Guanine nucleotide-binding protein-like 3-like protein (GNL3L) in Homo sapiens (entries 1 to 266 of 532)

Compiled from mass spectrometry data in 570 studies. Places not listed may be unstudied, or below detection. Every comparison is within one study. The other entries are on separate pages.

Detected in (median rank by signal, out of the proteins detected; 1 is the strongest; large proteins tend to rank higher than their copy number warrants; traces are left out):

• LM2 cells [#710 of 7400 (1 study)]
• RCC4 cells [#680 of 6300 (1 study)]
• 1321N1 cells [#1400 of 11000 (1 study)]
• MDA-MB-231-LM2 cells [#1100 of 5600 (1 study)]
• SK-MEL-147 cells [#1400 of 8000 (1 study)]
• BLM cells [#1400 of 7700 (1 study)]
• K029A cells [#1300 of 6600 (1 study)]
• OVSAHO cells [#1100 of 5000 (1 study)]
• SNU-C5 cells (Homo sapiens with Escherichia coli) [#1500 of 9100 (1 study)]
• Flp-In T-REx 293 cells [#1500 of 8300 (1 study)]
• KM12C cells [#1300 of 6800 (1 study)]
• HL-60 cells [#1300 of 5500 (4 studies, 490 to 1900)]
• NCI-H1975 cells [#1500 of 7900 (1 study)]
• KM12L4a cells [#1300 of 5600 (1 study)]
• SNU-C5 cells [#1500 of 8000 (1 study)]
• OCI-Ly1 cells [#1500 of 7900 (1 study)]
• PLB-985 cells [#1400 of 5900 (1 study)]
• HaCaT cells (Homo sapiens with Human alphaherpesvirus 1) [#1400 of 5800 (1 study)]
• TIG-3 cells [#1500 of 6700 (1 study)]
• NIH:OVCAR-3 cells [#1300 of 4900 (1 study)]
• ES-2 cells [#1300 of 4800 (1 study)]
• cancer cell lines [#1700 of 6900 (2 studies, 1500 to 1800)]
• AMO-1 cells [#1000 of 2600 (1 study)]
• KM12 cells [#1500 of 5500 (2 studies, 1300 to 1700)]
• OMM2.5 cells [#1200 of 3400 (1 study)]
• Flp-In 293 cells [#1900 of 7700 (1 study)]
• HUVEC-CS cells [#1700 of 5900 (1 study)]
• melanoma cells [#1900 of 7400 (1 study)]
• 293T cells (Homo sapiens with Severe acute respiratory syndrome coronavirus 2) [#1900 of 7600 (1 study)]
• 293T cells [#1900 of 7600 (1 study)]
• SK-MEL-2 cells [#1800 of 6600 (1 study)]
• JJN-3 cells [#2000 of 8400 (1 study)]
• MEL202 R625G-DEG cells [#2000 of 7900 (1 study)]
• A549 cells (Homo sapiens with Simian adenovirus Y25 with Severe acute respiratory syndrome coronavirus 2) [#1800 of 6400 (1 study)]
• LS1034 cells [#2000 of 7900 (1 study)]
• BE(2)-C cells [#2000 of 7400 (1 study)]
• CHP-212 cells [#1000 of 1900 (1 study)]
• KCNR cells [#2200 of 8700 (1 study)]
• LPS141 cells [#1900 of 6600 (1 study)]
• imBMEP-A cells [#1400 of 3500 (1 study)]
• cultured breast cell line [#2000 of 6900 (1 study)]
• UT-7 cells [#1900 of 5900 (1 study)]
• 1BR3-hTERT cells [#2100 of 7400 (1 study)]
• D283 Med cells [#2400 of 9600 (1 study)]
• IGROV1 cells [#1800 of 5200 (1 study)]
• SNU-423 cells [#2000 of 6600 (1 study)]
• RKO cells [#2100 of 7000 (5 studies, 2000 to 4600)]
• JHOC-5 cells [#2100 of 6900 (2 studies, 1100 to 3000)]
• MD55A3 cells [#2200 of 7700 (1 study)]
• A375R cells [#1900 of 5600 (1 study)]
• embryonic stem cells [#2100 of 7100 (6 studies, 1500 to 3800)]
• SW480 cells [#2100 of 6900 (7 studies, 1100 to 2400)]
• urothelial cells (Homo sapiens with BK polyomavirus) [#2200 of 7500 (1 study)]
• germinal vesicle oocytes [#2000 of 6000 (1 study)]
• Huh7 cells (Homo sapiens with Severe acute respiratory syndrome coronavirus 2) [#2000 of 5900 (2 studies, 1900 to 2000)]
• lymphoma cell lines [#2500 of 9100 (1 study)]
• OVCAR-8 cells [#2100 of 6300 (2 studies, 1500 to 2600)]
• induced pluripotent stem cells [#2300 of 7800 (13 studies, middle half 2000 to 2600)]
• RC-K8 cells [#2300 of 7800 (1 study)]
• SW620 cells [#2200 of 6800 (3 studies, 770 to 2200)]
• MAST109 cells [#2500 of 8700 (1 study)]
• MCF7 and T47D cells [#2300 of 7400 (1 study)]
• NCI-H929 cells [#2500 of 8500 (1 study)]
• NALM-6 cells [#2400 of 8100 (1 study)]
• urothelial cells [#2300 of 7500 (1 study)]
• glioma stem cells [#2300 of 7000 (3 studies, 1400 to 3800)]
• SKM-1 cells [#2100 of 6000 (1 study)]
• SK-MEL-239 cells [#1900 of 4700 (1 study)]
• HPB-ALL cells [#1600 of 3200 (1 study)]
• HEK293 cells [#2300 of 7100 (32 studies, middle half 1700 to 3200)]
• H441 cells [#2400 of 7700 (2 studies, 2400 to 2500)]
• naive pluripotent stem cells [#1800 of 4300 (1 study)]
• trophectoderm-like cells [#2600 of 8600 (1 study)]
• T-REx-293 cells [#2400 of 7100 (2 studies, 2000 to 2800)]
• iPSC-derived neuronal cells [#2500 of 7600 (1 study)]
• RS4;11 cells [#2200 of 5800 (1 study)]
• U937 cells [#2200 of 5800 (5 studies, 1800 to 3600)]
• KM12SM cells [#2400 of 6700 (1 study)]
• A431 cells [#2600 of 8000 (2 studies, 1900 to 3400)]
• renal proximal tubular epithelial cells [#2600 of 7500 (1 study)]
• TEX cells [#2400 of 6800 (1 study)]
• A2780 cells [#2500 of 7300 (3 studies, 1700 to 2600)]
• renal proximal tubular epithelial cells (Homo sapiens with BK polyomavirus) [#2600 of 7500 (1 study)]
• A1847 cells [#2000 of 4400 (1 study)]
• Huh7 cells [#2600 of 7400 (9 studies, middle half 2500 to 2800)]
• NCI-H1650 cells [#1700 of 3300 (1 study)]
• hematopoietic stem cells [#1800 of 3500 (1 study)]
• NCH82 cells [#1500 of 2600 (1 study)]
• MDA-MB-435 cells [#1400 of 2000 (1 study)]
• SK-MEL-28 cells [#3200 of 11000 (1 study)]
• DLD-1 cells [#2700 of 7800 (4 studies, 1700 to 3400)]
• Kasumi-1 cells [#2200 of 5200 (2 studies, 1800 to 2600)]
• SUP-T1 cells [#1700 of 3100 (1 study)]
• SaOS-2 cells [#2200 of 5400 (2 studies, 1700 to 2800)]
• A549-hACE2 cells (Homo sapiens with Severe acute respiratory syndrome coronavirus 2) [#2500 of 6700 (1 study)]
• UM-UC-3 cells [#2200 of 5200 (1 study)]
• MM6 cells [#2400 of 5900 (1 study)]
• LUHMES cells [#2100 of 4700 (2 studies, 1700 to 2600)]
• HAP1 cells [#2600 of 7100 (9 studies, middle half 2200 to 2600)]
• prostate cancer cells [#2400 of 5800 (2 studies, 920 to 3800)]
• ME-1 cells [#2300 of 5800 (1 study)]
• 143B cells [#2100 of 4500 (1 study)]
• HCT-15 cells [#2300 of 5400 (1 study)]
• SIG-M5 cells [#2400 of 5800 (1 study)]
• iPSC-derived neurons [#2800 of 8100 (3 studies, 2300 to 5300)]
• HLE-B3 cells [#2100 of 4600 (1 study)]
• KG-1 cells [#2400 of 6000 (1 study)]
• SK-OV-3 cells [#2200 of 4900 (2 studies, 1400 to 2900)]
• A375 cells [#2500 of 6200 (10 studies, middle half 2000 to 2900)]
• MFM223 and MDA-MB-231 cells [#2600 of 6900 (1 study)]
• A549-hACE2 cells [#2600 of 6700 (1 study)]
• PSN1 cells [#3000 of 8900 (1 study)]
• iPSC-derived cardiac cells [#2600 of 6800 (1 study)]
• HCT116 cells [#2500 of 6300 (21 studies, middle half 1800 to 3000)]
• tumor pericytes [#2400 of 5600 (1 study)]
• PL-21 cells [#2400 of 5700 (1 study)]
• NCI-H2030 cells [#2500 of 6200 (1 study)]
• NB4 cells [#2500 of 6000 (1 study)]
• Panc-1 cells [#2600 of 6600 (5 studies, 1700 to 4300)]
• SK-BR-3 cells [#2400 of 5700 (2 studies, 1400 to 3500)]
• Mast97 cells [#3000 of 8700 (1 study)]
• Hep3B2.1-7 cells [#2600 of 6600 (1 study)]
• AC16 cells (Homo sapiens with Severe acute respiratory syndrome coronavirus 2) [#2200 of 4400 (1 study)]
• MM.1S cells [#2500 of 5900 (5 studies, 1900 to 3700)]
• Huh7 cells (Homo sapiens with MERS coronavirus) [#2700 of 6900 (1 study)]
• K562 cells [#2600 of 6200 (19 studies, middle half 2300 to 3200)]
• cancer-associated fibroblasts [#2600 of 6400 (1 study)]
• Jurkat cells [#2700 of 6800 (11 studies, middle half 2100 to 3400)]
• Mono-Mac-6 cells [#2500 of 6000 (1 study)]
• OV81.2 cells [#2800 of 7200 (1 study)]
• KG-1a cells [#2500 of 6000 (1 study)]
• SCaBER cells [#2400 of 5400 (1 study)]
• SD-1 cells [#2500 of 5700 (1 study)]
• MOLT-4 cells [#2500 of 5600 (2 studies, 1600 to 3300)]
• NT2-D1 cells [#2300 of 4800 (1 study)]
• gastric cancer cell lines [#2900 of 7500 (1 study)]
• DU145 cells [#2600 of 6200 (2 studies, 2500 to 2800)]
• HaCaT cells [#3100 of 8400 (3 studies, 1300 to 4600)]
• SW1990 cells [#2800 of 7000 (1 study)]
• N/TERT-1 keratinocytes [#2800 of 6900 (1 study)]
• KBM-7 cells [#2900 of 7500 (1 study)]
• cultured cancer cells [#3100 of 8300 (1 study)]
• BT-474 cells [#3000 of 7700 (2 studies, 1600 to 4300)]
• SW1463 cells [#3100 of 8600 (1 study)]
• HEK293T cells [#2600 of 5800 (33 studies, middle half 1900 to 3200)]
• RD cells (Homo sapiens with Enterovirus A71) [#1700 of 2600 (1 study)]
• WM239A cells [#2900 of 7200 (1 study)]
• HEK293 Flp-In cells [#3100 of 8400 (1 study)]
• bone marrow plasma cells [#2400 of 4900 (2 studies)]
• MDA-MB-231 cells [#2600 of 5800 (20 studies, middle half 2000 to 3200)]
• KYSE-270 cells [#3100 of 8300 (1 study)]
• Huh7 xenograft tumor (Homo sapiens with Mus musculus) [#2300 of 4400 (1 study)]
• LS180 cells [#3600 of 11000 (1 study)]
• HT-1080 cells [#2700 of 6200 (4 studies, 2500 to 3700)]
• osteosarcoma cells [#2900 of 7100 (1 study)]
• OCI-AML5 cells [#2700 of 5900 (1 study)]
• A549 cells [#2900 of 6900 (21 studies, middle half 2300 to 3200)]
• MRC-5 cells [#2100 of 3500 (1 study)]
• MIA PaCa-2 cells [#2700 of 6100 (8 studies, middle half 2400 to 3200)]
• embryoid bodies [#3000 of 7200 (1 study)]
• fibroblasts (Homo sapiens with Human betaherpesvirus 5) [#2900 of 6900 (1 study)]
• IMR-90 cells [#3100 of 7500 (1 study)]
• JeKo-1 cells [#2600 of 5500 (1 study)]
• HFFF-TERT fibroblasts (Homo sapiens with human cytomegalovirus) [#2700 of 5800 (1 study)]
• HEK293T cells (Homo sapiens with Severe acute respiratory syndrome coronavirus 2) [#2600 of 5200 (1 study)]
• SUM159PT cells [#2700 of 5600 (5 studies, 1300 to 3000)]
• brain endothelial cells [#3300 of 8500 (1 study)]
• NCI-H660 cells [#3500 of 9500 (1 study)]
• Ramos cells [#2700 of 5500 (4 studies, 2600 to 3400)]
• HFFF-TERT fibroblasts [#3000 of 6900 (2 studies, 2700 to 3300)]
• Burkitt lymphoma tumor [#2500 of 4900 (1 study)]
• SKOV3-IP1 cells [#2900 of 6300 (1 study)]
• CaOV3 cells [#2600 of 5000 (1 study)]
• aortic endothelial cells [#3300 of 8600 (1 study)]
• Panc 10.05 cells [#2700 of 5500 (1 study)]
• giant cell tumor of bone cells [#3000 of 7000 (1 study)]
• EOL-1 cells [#2800 of 5900 (1 study)]
• THP-1 macrophages (Homo sapiens with Vaccinia virus) [#3100 of 7200 (1 study)]
• MCF-7 cells [#3000 of 7000 (14 studies, middle half 2800 to 3400)]
• Calu-3 cells (Homo sapiens with Severe acute respiratory syndrome coronavirus 2) [#3100 of 7400 (3 studies, 2700 to 3500)]
• luminal progenitor cells [#2800 of 5800 (1 study)]
• CD4+ T cells [#3200 of 7700 (2 studies, 3200 to 3300)]
• OVCAR-3 cells [#3400 of 8700 (2 studies, 2700 to 4100)]
• HFFF-TERT fibroblasts (Homo sapiens with Vaccinia virus) [#3100 of 6900 (2 studies, 2800 to 3300)]
• Ishikawa cells [#3100 of 6800 (1 study)]
• T cells [#2300 of 4000 (1 study)]
• ML-2 cells [#2800 of 5800 (1 study)]
• SK-N-BE(2) cells (Homo sapiens with Human alphaherpesvirus 3) [#2800 of 5600 (1 study)]
• T47D cells [#2900 of 5900 (3 studies, 1100 to 4000)]
• Calu-3 cells [#3200 of 7400 (2 studies, 2600 to 3800)]
• bone marrow mesenchymal stem cells [#3200 of 7100 (1 study)]
• OV231 cells [#3200 of 7200 (1 study)]
• Caco-2 cells [#2800 of 5700 (4 studies, 2500 to 3300)]
• T24 cells [#3300 of 7700 (2 studies, 3200 to 3400)]
• Huh7 cells (Homo sapiens with SARS coronavirus) [#3000 of 6500 (1 study)]
• GAMG cells [#3200 of 7000 (2 studies)]
• iPSC-derived cardiomyocytes [#3600 of 8600 (2 studies, 3400 to 3800)]
• NCI-H1568 cells [#3300 of 7200 (1 study)]
• MO3.13 cells [#2200 of 3200 (1 study)]
• RPMI-8226 cells [#3000 of 6200 (2 studies, 2200 to 3800)]
• LNCaP cells [#3100 of 6400 (4 studies, 2600 to 3700)]
• MelJuSo cells [#3200 of 6700 (1 study)]
• OCI-AML2 cells [#3000 of 6100 (1 study)]
• SU.86.86 cells [#3500 of 7900 (1 study)]
• H4 cells [#2800 of 5100 (1 study)]
• HBEC3-KT cells [#2700 of 4600 (1 study)]
• OCI-AML3 cells [#2800 of 5100 (2 studies)]
• A549-ACE2 cells (Homo sapiens with Severe acute respiratory syndrome coronavirus 2) [#3000 of 5700 (3 studies, 2100 to 3200)]
• iPSC-derived endothelial cells [#3200 of 6700 (1 study)]
• SK-N-BE(2)-C cells [#2700 of 4700 (1 study)]
• HEL92.1.7 cells [#3000 of 5800 (1 study)]
• CuFi-5 cells [#2400 of 3700 (1 study)]
• U-87 MG cells [#3500 of 7900 (2 studies, 2700 to 4400)]
• OE33 cells [#3000 of 5500 (1 study)]
• SK-N-BE(2) cells [#3300 of 6600 (2 studies, 3100 to 3400)]
• A549-ACE2 cells [#3000 of 5700 (3 studies, 1900 to 3200)]
• dermal microvascular endothelial cells [#3300 of 6700 (2 studies, 2700 to 3900)]
• stem cell-derived cerebral organoids [#3000 of 5600 (1 study)]
• kidney endothelial cells [#3700 of 8500 (1 study)]
• U251 cells [#3300 of 6600 (2 studies, 2900 to 3700)]
• pancreatic cancer cells [#3400 of 7000 (2 studies, 2800 to 4000)]
• HT-29 cells [#3700 of 8300 (4 studies, 1600 to 4100)]
• SK-N-SH cells (Homo sapiens with Severe acute respiratory syndrome coronavirus 2) [#2800 of 4600 (1 study)]
• hTERT RPE-1 cells [#3600 of 7800 (2 studies, 2800 to 4400)]
• PC-3 cells [#3500 of 7500 (5 studies, 2800 to 4800)]
• THP-1 cells [#3200 of 6000 (9 studies, middle half 2300 to 3600)]
• T-ALL cells [#3500 of 7500 (1 study)]
• LM3 cells [#3000 of 5300 (1 study)]
• MOLM-13 cells [#3100 of 5800 (3 studies, 1900 to 4000)]
• Caco-2 cells (Homo sapiens with Severe acute respiratory syndrome coronavirus 2) [#2900 of 5100 (4 studies, 2700 to 3500)]
• HMy2.C1R cells [#3700 of 7700 (1 study)]
• colon cancer cells [#3200 of 6100 (1 study)]
• fibroblasts (Homo sapiens with human cytomegalovirus) [#3400 of 6600 (1 study)]
• HFFF-TERT fibroblasts (Homo sapiens with Human betaherpesvirus 5) [#3500 of 7000 (2 studies, 3000 to 4000)]
• PEO1 cells [#3300 of 6300 (1 study)]
• ARPE-19 cells [#3800 of 8300 (1 study)]
• lung endothelial cells [#3900 of 8500 (1 study)]
• SEM cells [#3800 of 8100 (1 study)]
• EA.hy926 cells [#3800 of 7900 (2 studies, 3600 to 3900)]
• GP2d cells [#3300 of 6200 (1 study)]
• HepG2 cells [#3700 of 7800 (12 studies, middle half 3200 to 4400)]
• U1 cells (Homo sapiens with Human immunodeficiency virus 1) [#3400 of 6400 (1 study)]
• A549 cells (Homo sapiens with Severe acute respiratory syndrome coronavirus 2) [#3300 of 6000 (2 studies, 2300 to 4300)]
• aortic smooth muscle cells [#3100 of 5300 (1 study)]
• mesenchymal stem cells [#3600 of 6900 (2 studies, 2700 to 4400)]
• HMC3 cells [#3900 of 8100 (2 studies, 2800 to 5000)]
• A549 cells (Homo sapiens with Influenza B virus) [#3200 of 5300 (1 study)]
• tumor [#3400 of 6200 (1 study)]
• MV4-11 cells [#3600 of 6700 (4 studies, 2600 to 4000)]
• H460 cells [#3000 of 4800 (2 studies, 1800 to 4300)]
• MDA-MB-468 cells [#3600 of 6700 (3 studies, 980 to 3900)]
• U2OS cells [#3800 of 7500 (8 studies, middle half 2800 to 4300)]
• A549 cells (Homo sapiens with Influenza A virus) [#4100 of 8800 (2 studies, 3200 to 5100)]
• EGI-1 cells [#3400 of 5800 (1 study)]
• skin fibroblasts [#3800 of 7300 (2 studies, 3700 to 3900)]
• SET-2 cells [#3400 of 5900 (1 study)]
• A549 cells (Homo sapiens with Human adenovirus C serotype 5) [#3300 of 5600 (1 study)]
• SCC13 cells [#2900 of 4400 (1 study)]
• KURAMOCHI cells [#3200 of 5100 (1 study)]
• foreskin fibroblasts [#3800 of 7200 (1 study)]
• MCF10A cells [#3800 of 7200 (5 studies, 1300 to 4800)]
• prostate cancer organoids [#3800 of 7100 (1 study)]
• CD34+ hematopoietic stem/progenitor cells [#3800 of 7000 (1 study)]
• MEG-01 cells [#3900 of 7300 (2 studies, 3500 to 4200)]
• osteoblasts [#3800 of 7100 (1 study)]
• HUVEC [#3900 of 7300 (4 studies, 2200 to 6200)]